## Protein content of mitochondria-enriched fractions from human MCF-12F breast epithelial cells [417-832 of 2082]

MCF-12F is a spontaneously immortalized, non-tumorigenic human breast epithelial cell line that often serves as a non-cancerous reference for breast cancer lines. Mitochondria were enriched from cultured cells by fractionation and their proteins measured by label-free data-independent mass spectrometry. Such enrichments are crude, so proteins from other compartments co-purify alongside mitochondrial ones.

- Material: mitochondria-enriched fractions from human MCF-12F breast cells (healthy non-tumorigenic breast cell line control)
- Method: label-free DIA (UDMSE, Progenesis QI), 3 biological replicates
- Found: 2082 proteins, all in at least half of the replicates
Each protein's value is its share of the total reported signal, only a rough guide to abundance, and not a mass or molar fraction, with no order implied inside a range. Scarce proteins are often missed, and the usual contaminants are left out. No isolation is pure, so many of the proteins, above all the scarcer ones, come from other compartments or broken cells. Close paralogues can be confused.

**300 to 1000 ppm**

| Gene | Name |
| --- | --- |
| ACACB | Acetyl-CoA carboxylase 2 |
| ADCY10 | Adenylate cyclase type 10 |
| AFG3L2 | Mitochondrial inner membrane m-AAA protease component AFG3L2 |
| AGK | Acylglycerol kinase, mitochondrial |
| AK2 | Adenylate kinase 2, mitochondrial |
| AK3 | GTP:AMP phosphotransferase AK3, mitochondrial |
| AKAP13 | A-kinase anchor protein 13 |
| ALDH1L2 | Mitochondrial 10-formyltetrahydrofolate dehydrogenase |
| ATP2B4 | Plasma membrane calcium-transporting ATPase 4 |
| ATXN2 | Ataxin-2 |
| BLTP2 | Bridge-like lipid transfer protein family member 2 |
| CAMK2A | Calcium/calmodulin-dependent protein kinase type II subunit alpha |
| CAT | Catalase |
| CAV2 | Caveolin-2 |
| CCDC146 | Coiled-coil domain-containing protein 146 |
| CCDC174 | Coiled-coil domain-containing protein 174 |
| CCDC88A | Girdin |
| CD9 | CD9 antigen |
| CEP250 | Centrosome-associated protein CEP250 |
| CHD2 | Chromodomain-helicase-DNA-binding protein 2 |
| CISD1 | CDGSH iron-sulfur domain-containing protein 1 |
| CTSZ | Cathepsin Z |
| CYFIP1 | Cytoplasmic FMR1-interacting protein 1 |
| DECR1 | 2,4-dienoyl-CoA reductase [(3E)-enoyl-CoA-producing], mitochondrial |
| DEK | Protein DEK |
| DNAH2 | Dynein axonemal heavy chain 2 |
| ECPAS | Proteasome adapter and scaffold protein ECM29 |
| ERO1A | ERO1-like protein alpha |
| ETFB | Electron transfer flavoprotein subunit beta |
| FAM135A | Protein FAM135A |
| FRMD4A | FERM domain-containing protein 4A |
| H1-0 | Histone H1.0 |
| HARS2 | Histidine--tRNA ligase, mitochondrial |
| HDAC2/HDAC1 | Histone deacetylase 2 |
| HNRNPA1/HNRNPA1L3 | Heterogeneous nuclear ribonucleoprotein A1 |
| IDH2 | Isocitrate dehydrogenase [NADP], mitochondrial |
| ITGA6 | Integrin alpha-6 |
| ITGB4 | Integrin beta-4 |
| KALRN | Kalirin |
| KIF15 | Kinesin-like protein KIF15 |
| KIF3B | Kinesin-like protein KIF3B |
| L1TD1 | LINE-1 type transposase domain-containing protein 1 |
| LAD1 | Ladinin-1 |
| LCT | Lactase/phlorizin hydrolase |
| MELTF | Melanotransferrin |
| MRPS31 | Small ribosomal subunit protein mS31 |
| MYO7B | Unconventional myosin-VIIb |
| NAA15 | N-alpha-acetyltransferase 15, NatA auxiliary subunit |
| NCL | Nucleolin |
| NCOR1 | Nuclear receptor corepressor 1 |
| NDUFA4 | Cytochrome c oxidase subunit NDUFA4 |
| NDUFA9 | NADH dehydrogenase [ubiquinone] 1 alpha subcomplex subunit 9, mitochondrial |
| NIBAN2 | Protein Niban 2 |
| NPTN | Neuroplastin |
| NVL | Nuclear valosin-containing protein-like |
| PCK1 | Phosphoenolpyruvate carboxykinase, cytosolic [GTP] |
| PGK1/PGK2 | Phosphoglycerate kinase 1 |
| PKP3 | Plakophilin-3 |
| PLEKHA7 | Pleckstrin homology domain-containing family A member 7 |
| PLIN3 | Perilipin-3 |
| PON2 | Serum paraoxonase/arylesterase 2 |
| PTGR3 | Prostaglandin reductase 3 |
| PTPRS | Receptor-type tyrosine-protein phosphatase S |
| RAB15 | Ras-related protein Rab-15 |
| RAP2B/RAP2A | Ras-related protein Rap-2b |
| RPL10 | Large ribosomal subunit protein uL16 |
| RPS16 | Small ribosomal subunit protein uS9 |
| RPS20 | Small ribosomal subunit protein uS10 |
| RPS27A | Ubiquitin-ribosomal protein eS31 fusion protein |
| RPS28 | Small ribosomal subunit protein eS28 |
| SFXN3 | Sideroflexin-3 |
| SLC25A24 | Mitochondrial adenyl nucleotide antiporter SLC25A24 |
| SLC38A2 | Sodium-coupled neutral amino acid symporter 2 |
| SON | Protein SON |
| SORBS1 | Sorbin and SH3 domain-containing protein 1 |
| SP100 | Nuclear autoantigen Sp-100 |
| SPTA1 | Spectrin alpha chain, erythrocytic 1 |
| SRPRB | Signal recognition particle receptor subunit beta |
| SRSF3 | Serine/arginine-rich splicing factor 3 |
| STT3A | Dolichyl-diphosphooligosaccharide--protein glycosyltransferase subunit STT3A |
| TFRC/TFR2 | Transferrin receptor protein 1 |
| TLN1 | Talin-1 |
| TMED3 | Transmembrane emp24 domain-containing protein 3 |
| TMEM106B | Transmembrane protein 106B |
| TOGARAM1 | TOG array regulator of axonemal microtubules protein 1 |
| TPI1 | Triosephosphate isomerase |
| TRPM6 | Transient receptor potential cation channel subfamily M member 6 |
| UQCRH/UQCRHL | Cytochrome b-c1 complex subunit 6, mitochondrial |
| VANGL2 | Vang-like protein 2 |
| VAPA | Vesicle-associated membrane protein-associated protein A |
| VCL | Vinculin |
| VIM | Vimentin |
| ZSWIM8 | Zinc finger SWIM domain-containing protein 8 |

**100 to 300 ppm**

| Gene | Name |
| --- | --- |
| A0A1W2PNV4 | Actin-related protein 2/3 complex subunit 1A |
| ABCA2 | ATP-binding cassette sub-family A member 2 |
| ADAMTSL1 | ADAMTS-like protein 1 |
| ADAR | Double-stranded RNA-specific adenosine deaminase |
| ADK | Adenosine kinase |
| AGPS | Alkyldihydroxyacetonephosphate synthase, peroxisomal |
| AIFM1 | Apoptosis-inducing factor 1, mitochondrial |
| AK4 | Adenylate kinase 4, mitochondrial |
| ALDH1B1 | Aldehyde dehydrogenase X, mitochondrial |
| ANGPTL1 | Angiopoietin-related protein 1 |
| ANGPTL3 | Angiopoietin-related protein 3 |
| ANKAR | Ankyrin and armadillo repeat-containing protein |
| ANKRD17 | Ankyrin repeat domain-containing protein 17 |
| ANKRD26 | Ankyrin repeat domain-containing protein 26 |
| ANKRD36/ANKRD36B | Ankyrin repeat domain-containing protein 36A |
| ANKRD36C | Ankyrin repeat domain-containing protein 36C |
| ANKRD6 | Ankyrin repeat domain-containing protein 6 |
| APMAP | Adipocyte plasma membrane-associated protein |
| ARFGEF1 | Brefeldin A-inhibited guanine nucleotide-exchange protein 1 |
| ARHGEF10 | Rho guanine nucleotide exchange factor 10 |
| ARHGEF10L | Rho guanine nucleotide exchange factor 10-like protein |
| ARHGEF28 | Rho guanine nucleotide exchange factor 28 |
| ARHGEF38 | Rho guanine nucleotide exchange factor 38 |
| ASXL3 | Putative Polycomb group protein ASXL3 |
| ATAD1 | Outer mitochondrial transmembrane helix translocase |
| ATAD5 | ATPase family AAA domain-containing protein 5 |
| ATP4A | Potassium-transporting ATPase alpha chain 1 |
| ATP8B1 | Phospholipid-transporting ATPase IC |
| ATRNL1 | Attractin-like protein 1 |
| BAZ1B | Tyrosine-protein kinase BAZ1B |
| BCAT2 | Branched-chain-amino-acid aminotransferase, mitochondrial |
| BOD1L1 | Biorientation of chromosomes in cell division protein 1-like 1 |
| BRCA2 | Breast cancer type 2 susceptibility protein |
| BRI3BP | BRI3-binding protein |
| BRPF3 | Bromodomain and PHD finger-containing protein 3 |
| CACNA1E | Voltage-dependent R-type calcium channel subunit alpha-1E |
| CACNA2D1 | Voltage-dependent calcium channel subunit alpha-2/delta-1 |
| CALU | Calumenin |
| CAMSAP2 | Calmodulin-regulated spectrin-associated protein 2 |
| CAPZA2 | F-actin-capping protein subunit alpha-2 |
| CARMIL1 | F-actin-uncapping protein LRRC16A |
| CASS4 | Cas scaffolding protein family member 4 |
| CCDC158 | Coiled-coil domain-containing protein 158 |
| CCDC47 | PAT complex subunit CCDC47 |
| CCDC7 | Coiled-coil domain-containing protein 7 |
| CCDC73 | Coiled-coil domain-containing protein 73 |
| CCP110 | Centriolar coiled-coil protein of 110 kDa |
| CCSER2 | Serine-rich coiled-coil domain-containing protein 2 |
| CD151 | CD151 antigen |
| CDC42BPA | Serine/threonine-protein kinase MRCK alpha |
| CDH4 | Cadherin-4 |
| CDK5RAP2 | CDK5 regulatory subunit-associated protein 2 |
| CENPE | Centromere-associated protein E |
| CEP135 | Centrosomal protein of 135 kDa |
| CEP152 | Centrosomal protein of 152 kDa |
| CEP350 | Centrosome-associated protein 350 |
| CHAMP1 | Chromosome alignment-maintaining phosphoprotein 1 |
| CHD7 | Chromodomain-helicase-DNA-binding protein 7 |
| CHD8 | Chromodomain-helicase-DNA-binding protein 8 |
| CKMT2 | Creatine kinase S-type, mitochondrial |
| CNTLN | Centlein |
| CNTRL | Centriolin |
| COLGALT1 | Procollagen galactosyltransferase 1 |
| COX20 | Cytochrome c oxidase assembly protein COX20, mitochondrial |
| COX7C | Cytochrome c oxidase subunit 7C, mitochondrial |
| CPLANE1 | Ciliogenesis and planar polarity effector 1 |
| CPS1 | Carbamoyl-phosphate synthase [ammonia], mitochondrial |
| CROCC/CROCCP2 | Rootletin |
| CSDE1 | Cold shock domain-containing protein E1 |
| CSTF2 | Cleavage stimulation factor subunit 2 |
| CTSB | Cathepsin B |
| CUL9 | Cullin-9 |
| CYB5R3 | NADH-cytochrome b5 reductase 3 |
| DBN1 | Drebrin |
| DDOST | Dolichyl-diphosphooligosaccharide--protein glycosyltransferase 48 kDa subunit |
| DDX20 | Probable ATP-dependent RNA helicase DDX20 |
| DDX3X | ATP-dependent RNA helicase DDX3X |
| DDX5 | Probable ATP-dependent RNA helicase DDX5 |
| DEPDC5 | GATOR1 complex protein DEPDC5 |
| DGKI | Diacylglycerol kinase iota |
| DHRS7 | Dehydrogenase/reductase SDR family member 7 |
| DLD | Dihydrolipoyl dehydrogenase, mitochondrial |
| DLG5 | Disks large homolog 5 |
| DNA2 | DNA replication ATP-dependent helicase/nuclease DNA2 |
| DNAH1 | Dynein axonemal heavy chain 1 |
| DOCK10 | Dedicator of cytokinesis protein 10 |
| DSG2 | Desmoglein-2 |
| DUOX2 | Dual oxidase 2 |
| DYNC2H1 | Cytoplasmic dynein 2 heavy chain 1 |
| EEF1D | Elongation factor 1-delta |
| EFHC1 | EF-hand domain-containing protein 1 |
| EFHD2 | EF-hand domain-containing protein D2 |
| EGFR | Epidermal growth factor receptor |
| EHD2 | EH domain-containing protein 2 |
| EIF2AK3 | Eukaryotic translation initiation factor 2-alpha kinase 3 |
| EIF5AL1 | Eukaryotic translation initiation factor 5A-1-like |
| ENO1 | Alpha-enolase |
| ENOX1 | Ecto-NOX disulfide-thiol exchanger 1 |
| EPB41L2 | Band 4.1-like protein 2 |
| EPN1 | Epsin-1 |
| EPS15 | Epidermal growth factor receptor substrate 15 |
| ERLIN2 | Erlin-2 |
| ERP44 | Endoplasmic reticulum resident protein 44 |
| ETHE1 | Persulfide dioxygenase ETHE1, mitochondrial |
| EXPH5 | Exophilin-5 |
| EXT1 | Exostosin-1 |
| FAM135B | Protein FAM135B |
| FAM184A | Protein FAM184A |
| FAM186B | Protein FAM186B |
| FANCA | Fanconi anemia group A protein |
| FANCM | Fanconi anemia group M protein |
| FERMT2 | Fermitin family homolog 2 |
| FERRY3 | Ferry endosomal RAB5 effector complex subunit 3 |
| FGD4 | FYVE, RhoGEF and PH domain-containing protein 4 |
| FSIP2 | Fibrous sheath-interacting protein 2 |
| FYCO1 | FYVE and coiled-coil domain-containing protein 1 |
| GANAB | Neutral alpha-glucosidase AB |
| GCFC2 | Intron Large complex component GCFC2 |
| GNA11 | Guanine nucleotide-binding protein subunit alpha-11 |
| GNAI2 | Guanine nucleotide-binding protein G(i) subunit alpha-2 |
| GOLGA2 | Golgin subfamily A member 2 |
| GRIN2B | Glutamate receptor ionotropic, NMDA 2B |
| GSPT1 | Eukaryotic peptide chain release factor GTP-binding subunit ERF3A |
| HIBCH | 3-hydroxyisobutyryl-CoA hydrolase, mitochondrial |
| HIVEP1 | Zinc finger protein 40 |
| HMOX2 | Heme oxygenase 2 |
| HNRNPA2B1 | Heterogeneous nuclear ribonucleoproteins A2/B1 |
| HSPA1L | Heat shock 70 kDa protein 1-like |
| HSPA4 | Heat shock 70 kDa protein 4 |
| ICAM5 | Intercellular adhesion molecule 5 |
| ILVBL | 2-hydroxyacyl-CoA lyase 2 |
| INO80D | INO80 complex subunit D |
| INTS4 | Integrator complex subunit 4 |
| IQGAP2 | Ras GTPase-activating-like protein IQGAP2 |
| ITGAV | Integrin alpha-V |
| ITPR3 | Inositol 1,4,5-trisphosphate-gated calcium channel ITPR3 |
| KAT6B | Histone acetyltransferase KAT6B |
| KBTBD12 | Kelch repeat and BTB domain-containing protein 12 |
| KDM5B | Lysine-specific demethylase 5B |
| KIF1B | Kinesin-like protein KIF1B |
| KIF21B | Kinesin-like protein KIF21B |
| KIF7 | Kinesin-like protein KIF7 |
| KNTC1 | Kinetochore-associated protein 1 |
| KPNB1 | Importin subunit beta-1 |
| LAMA2 | Laminin subunit alpha-2 |
| LAMC2 | Laminin subunit gamma-2 |
| LARP1B | La-related protein 1B |
| LCORL | Ligand-dependent nuclear receptor corepressor-like protein |
| LDHA | L-lactate dehydrogenase A chain |
| LEPR | Leptin receptor |
| LMAN2 | Vesicular integral-membrane protein VIP36 |
| LONP1 | Lon protease homolog, mitochondrial |
| LPGAT1 | Acyl-CoA:lysophosphatidylglycerol acyltransferase 1 |
| LRRC28 | Leucine-rich repeat-containing protein 28 |
| LTN1 | E3 ubiquitin-protein ligase listerin |
| LUZP1 | Leucine zipper protein 1 |
| LYAR | Cell growth-regulating nucleolar protein |
| MAOA | Amine oxidase [flavin-containing] A |
| MAP1B | Microtubule-associated protein 1B |
| MAP4K5 | Mitogen-activated protein kinase kinase kinase kinase 5 |
| MAP7D2 | MAP7 domain-containing protein 2 |
| MCM7 | DNA replication licensing factor MCM7 |
| MGAT5B | Alpha-1,6-mannosylglycoprotein 6-beta-N-acetylglucosaminyltransferase B |
| MKI67 | Proliferation marker protein Ki-67 |
| MROH2A | Maestro heat-like repeat-containing protein family member 2A |
| MROH2B | Maestro heat-like repeat-containing protein family member 2B |
| MRPL13 | Large ribosomal subunit protein uL13m |
| MRPL19 | Large ribosomal subunit protein bL19m |
| MRPL30 | Large ribosomal subunit protein uL30m |
| MRPS9 | Small ribosomal subunit protein uS9m |
| MTHFD1L | Monofunctional C1-tetrahydrofolate synthase, mitochondrial |
| MYH3 | Myosin-3 |
| MYO1A | Unconventional myosin-Ia |
| MYO7A | Unconventional myosin-VIIa |
| MYO9A | Unconventional myosin-IXa |
| NBPF3 | NBPF family member NBPF3 |
| NCOR2 | Nuclear receptor corepressor 2 |
| NDUFA2 | NADH dehydrogenase [ubiquinone] 1 alpha subcomplex subunit 2 |
| NDUFA7 | NADH dehydrogenase [ubiquinone] 1 alpha subcomplex subunit 7 |
| NDUFB10 | NADH dehydrogenase [ubiquinone] 1 beta subcomplex subunit 10 |
| NF1 | Neurofibromin |
| NLRC3 | NLR family CARD domain-containing protein 3 |
| NOMO2/NOMO3/NOMO1 | BOS complex subunit NOMO2 |
| NRAP | Nebulin-related-anchoring protein |
| NSUN6 | tRNA (cytosine(72)-C(5))-methyltransferase NSUN6 |
| NUP133 | Nuclear pore complex protein Nup133 |
| NUP93 | Nuclear pore complex protein Nup93 |
| NXF1 | Nuclear RNA export factor 1 |
| OGDH | 2-oxoglutarate dehydrogenase complex component E1 |
| PALLD | Palladin |
| PASD1 | Circadian clock protein PASD1 |
| PC | Pyruvate carboxylase, mitochondrial |
| PCDHB14/PCDHB9/PCDHB12 | Protocadherin beta-14 |
| PDHA2 | Pyruvate dehydrogenase E1 component subunit alpha, testis-specific form, mitochondrial |
| PDZD7 | PDZ domain-containing protein 7 |
| PEAK1 | Inactive tyrosine-protein kinase PEAK1 |
| PEG3 | Paternally-expressed gene 3 protein |
| PGRMC2 | Membrane-associated progesterone receptor component 2 |
| PHGDH | D-3-phosphoglycerate dehydrogenase |
| PHKA1 | Phosphorylase b kinase regulatory subunit alpha, skeletal muscle isoform |
| PICALM | Phosphatidylinositol-binding clathrin assembly protein |
| PIF1 | ATP-dependent DNA helicase PIF1 |
| PKHD1L1 | Fibrocystin-L |
| PLCB1 | 1-phosphatidylinositol 4,5-bisphosphate phosphodiesterase beta-1 |
| PLCB4 | 1-phosphatidylinositol 4,5-bisphosphate phosphodiesterase beta-4 |
| PLCH1 | 1-phosphatidylinositol 4,5-bisphosphate phosphodiesterase eta-1 |
| PMS1 | PMS1 protein homolog 1 |
| PNPLA4 | Patatin-like phospholipase domain-containing protein 4 |
| POLR1A | DNA-directed RNA polymerase I subunit RPA1 |
| POR | NADPH--cytochrome P450 reductase |
| PPIF | Peptidyl-prolyl cis-trans isomerase F, mitochondrial |
| PPL | Periplakin |
| PRDX5 | Peroxiredoxin-5, mitochondrial |
| PTCD3 | Small ribosomal subunit protein mS39 |
| PTPDC1 | Protein tyrosine phosphatase domain-containing protein 1 |
| PTPN9 | Tyrosine-protein phosphatase non-receptor type 9 |
| RAB10 | Ras-related protein Rab-10 |
| RAB14 | Ras-related protein Rab-14 |
| RABGAP1 | Rab GTPase-activating protein 1 |
| RAD54L | DNA repair and recombination protein RAD54-like |
| RAI14 | Ankycorbin |
| RAPH1 | Ras-associated and pleckstrin homology domains-containing protein 1 |
| RBM25 | RNA-binding protein 25 |
| REEP5 | Receptor expression-enhancing protein 5 |
| REV3L | DNA polymerase zeta catalytic subunit |
| RFC1 | Replication factor C subunit 1 |
| RNF40 | E3 ubiquitin-protein ligase BRE1B |
| ROCK1 | Rho-associated protein kinase 1 |
| RPL14 | Large ribosomal subunit protein eL14 |
| RPL17 | Large ribosomal subunit protein uL22 |
| RPL23A | Large ribosomal subunit protein uL23 |
| RPL31 | Large ribosomal subunit protein eL31 |
| RPL9 | Large ribosomal subunit protein uL6 |
| RPLP2/RPLP1 | Large ribosomal subunit protein P2 |
| RPS10/RPS10P5 | Small ribosomal subunit protein eS10 |
| RPS14 | Small ribosomal subunit protein uS11 |
| RPS17 | Small ribosomal subunit protein eS17 |
| RPS18 | Small ribosomal subunit protein uS13 |
| RPS19 | Small ribosomal subunit protein eS19 |
| RPS4Y2 | Small ribosomal subunit protein eS4, Y isoform 2 |
| RPS7 | Small ribosomal subunit protein eS7 |
| RPS9 | Small ribosomal subunit protein uS4 |
| RRP1 | Ribosomal RNA processing protein 1 homolog A |
| S100A16 | Protein S100-A16 |
| SAGE1 | Sarcoma antigen 1 |
| SASH1 | SAM and SH3 domain-containing protein 1 |
| SCART1 | Scavenger receptor cysteine-rich domain-containing protein SCART1 |
| SCN2A | Sodium channel protein type 2 subunit alpha |
| SCRIB/LRRC1 | Protein scribble homolog |
| SCYL1 | N-terminal kinase-like protein |
| SEPTIN10 | Septin-10 |
| SESTD1 | SEC14 domain and spectrin repeat-containing protein 1 |
| SGSM2 | Small G protein signaling modulator 2 |
| SIK3 | Serine/threonine-protein kinase SIK3 |
| SIPA1L1 | Signal-induced proliferation-associated 1-like protein 1 |
| SLC16A3 | Monocarboxylate transporter 4 |
| SLC25A12 | Electrogenic aspartate/glutamate antiporter SLC25A12, mitochondrial |
| SLC25A22/SLC25A18 | Mitochondrial glutamate carrier 1 |
| SLIT1 | Slit homolog 1 protein |
| SMC3 | Structural maintenance of chromosomes protein 3 |
| SMG1 | Serine/threonine-protein kinase SMG1 |
| SNTB2 | Beta-2-syntrophin |
| SNX11 | Sorting nexin-11 |
| SPAG17 | Sperm-associated antigen 17 |
| SPCS2 | Signal peptidase complex subunit 2 |
| SPECC1L | Cytospin-A |
| SPEN | Msx2-interacting protein |
| SPTB | Spectrin beta chain, erythrocytic |
| SRP72 | Signal recognition particle subunit SRP72 |
| SRRM4 | Serine/arginine repetitive matrix protein 4 |
| SSH2 | Protein phosphatase Slingshot homolog 2 |
| SSR4 | Translocon-associated protein subunit delta |
| SSRP1 | FACT complex subunit SSRP1 |
| STARD10 | START domain-containing protein 10 |
| STOX2 | Storkhead-box protein 2 |
| STRBP | Spermatid perinuclear RNA-binding protein |
| SYNE1 | Nesprin-1 |
| SYNE2 | Nesprin-2 |
| SYNE3 | Nesprin-3 |
| SYNJ1 | Synaptojanin-1 |
| SYNM | Synemin |
| SYNRG | Synergin gamma |
| TACC2 | Transforming acidic coiled-coil-containing protein 2 |
| TAF1 | Transcription initiation factor TFIID subunit 1 |
| TBC1D9B | TBC1 domain family member 9B |
| TBL2 | Transducin beta-like protein 2 |
| TBR1 | T-box brain protein 1 |
| TCF20 | Transcription factor 20 |
| TEP1 | Telomerase protein component 1 |
| TEX11 | Testis-expressed protein 11 |
| TFAM | Transcription factor A, mitochondrial |
| TICRR | Treslin |
| TMT1A | Thiol S-methyltransferase TMT1A |
| TMX1 | Thioredoxin-related transmembrane protein 1 |
| TNIK | TRAF2 and NCK-interacting protein kinase |
| TNIP2 | TNFAIP3-interacting protein 2 |
| TOR1AIP1 | Torsin-1A-interacting protein 1 |
| TOR1AIP2 | Torsin-1A-interacting protein 2 |
| TRAPPC10 | Trafficking protein particle complex subunit 10 |
| TRIM29 | Tripartite motif-containing protein 29 |
| TRIOBP | TRIO and F-actin-binding protein |
| TRPM7/TOMM20/C6orf118 | Transient receptor potential cation channel subfamily M member 7 |
| TSC2 | Tuberin |
| TTC21A | Tetratricopeptide repeat protein 21A |
| TUBB/TUBB1 | Tubulin beta chain |
| TXLNG | Gamma-taxilin |
| UBAP2 | Ubiquitin-associated protein 2 |
| UBR5 | E3 ubiquitin-protein ligase UBR5 |
| UFL1 | E3 UFM1-protein ligase 1 |
| UNC13B | Protein unc-13 homolog B |
| USO1 | General vesicular transport factor p115 |
| USP34 | Ubiquitin carboxyl-terminal hydrolase 34 |
| VAMP3 | Vesicle-associated membrane protein 3 |
| VPS13C | Intermembrane lipid transfer protein VPS13C |
| VPS13D | Intermembrane lipid transfer protein VPS13D |
| VPS35L | VPS35 endosomal protein-sorting factor-like |
| VPS54 | Vacuolar protein sorting-associated protein 54 |
| VRK2 | Serine/threonine-protein kinase VRK2 |
| WDR11 | WD repeat-containing protein 11 |
| ZMYM1 | Zinc finger MYM-type protein 1 |
| ZNF462 | Zinc finger protein 462 |
| ZNF804A | Zinc finger protein 804A |
| ZZZ3 | ZZ-type zinc finger-containing protein 3 |